== NQO2 (N-ribosyldihydronicotinamide:quinone reductase 2) in Chlorocebus sabaeus ==

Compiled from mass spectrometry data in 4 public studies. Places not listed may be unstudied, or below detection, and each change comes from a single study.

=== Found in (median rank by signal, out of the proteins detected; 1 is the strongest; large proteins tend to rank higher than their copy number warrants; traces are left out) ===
- COS-7 cells — rank 3000 of 7900 (1 study)
- Vero E6 cells — rank 2900 of 6100 (1 study)
- Vero E6 cells (Chlorocebus sabaeus with Severe acute respiratory syndrome coronavirus 2) — rank 2700 of 4400 (3 studies, 2500 to 3000)